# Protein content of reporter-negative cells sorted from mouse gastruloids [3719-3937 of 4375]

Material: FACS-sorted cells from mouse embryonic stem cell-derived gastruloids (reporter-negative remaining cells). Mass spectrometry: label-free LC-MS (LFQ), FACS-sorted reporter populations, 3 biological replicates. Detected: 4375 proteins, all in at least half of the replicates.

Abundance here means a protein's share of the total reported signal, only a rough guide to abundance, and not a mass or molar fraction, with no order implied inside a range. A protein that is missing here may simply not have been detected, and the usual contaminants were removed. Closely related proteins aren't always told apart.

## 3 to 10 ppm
Abcb6
Abl2
Acbd6
Actr8
Adat1
Akap9
Alg3
Ankrd28
Ankzf1
Ap1s1
Apobec3
Araf
Arih2
Armcx2
Armt1
Asf1b
Ate1
Atg5
Bcas3
Brpf1
Bub1
Bub1b
Carmil1
Casc3
Casp6
Cc2d1b
Ccdc117
Ccdc93
Ccnk
Cdk13
Cep43
Chek2
Chmp3
Chmp6
Chrac1
Clcn5
Clip1
Clybl
Coq6
Coq9
Dhps
Dnajc21
Dock6
Dpcd
Dpy19l1
Dtd1
Dusp12
Dym
Dyrk1a
Ecsit
Efnb1
Eif2ak2
Elf2
Elmod2
Epn2
Etnk1
Exoc1
Exoc8
Fadd
Faim
Fbxo38
Firrm
Fryl
Fyttd1
Gab1
Gatd1
Gga1
Gla
Gm6710
Gne
Gnpda2
Golga3
Gpatch8
Gtf2h1
Gtf2h4
H2-K1
Hagh
Hax1
Herc2
Hmg20b
Homer3
Hook3
Hs2st1
Hspa1a/Hspa1b
Ift74
Irf2bpl
Jmjd1c
Kdm2a
Kdm2b
Kdsr
Kif13b
Lama5
Lmf2
Lpp
Lrrfip1
Lrriq1
Luzp1
Lyz1/Lyz2
Mafg
Map4k4
Mau2
Mboat7
Mcrs1
Med30
Mien1
Mmgt1
Mms22l
Mpg
Mrm3
Mrpl24
Mrps18a
mt-Nd2
Mtmr2
Mtmr7
Nanp
Nbeal2
Nedd1
Nedd8
Nek3
Nfkb1
Nqo2
Nradd
Nsmce1
Nubpl
Nucb2
Nufip1
Patl1
Pcgf6
Pdpk1
Pex11b
Phf14
Pias2
Plxnb2
Pms2
Pnkd
Pofut2
Polr2k
Polr3f
Ppfibp1
Ppp2r5a
Ppp3r1
Ppt2
Prmt9
Psmg4
Ptcd2
Ptgis
Ptgr2
Pus7l
Q922M7 Ashwin
QNG1
Rab4a
Rabep2
Rala
Rbms1
Rbmxl2
Renbp
Ric8a
Rnf7
Rpp14
Rufy1
Scaf4
Scrn1
Sdcbp
Selenof
Sgf29
Slc29a1
Smad3
Smg8
Snip1
Sntb2
Snupn
Snx4
Snx9
Stk3
Stx6
Sun1
Supt4h1b/Supt4h1a
Suv39h2
Syf2
Syk
Synrg
Taf12
Taf5l
Tango6
Tex30
Thap11
Timm21
Timmdc1
Tmed3
Tom1l1
Tpbg
Trappc1
Trip4
Tsen15
Tsen2
Ubac2
Ube4a
Ufsp2
Unc119
Usp26
Utf1
Utp23
Vps33b
Vps41
Vrk3
Washc1
Washc3
Wdr70
Yeats2
Ythdc1
Ythdc2
Zbtb8os
Zc2hc1a
Zfand6
Zic2
Zmat3
Znf24
Znf423
Znf654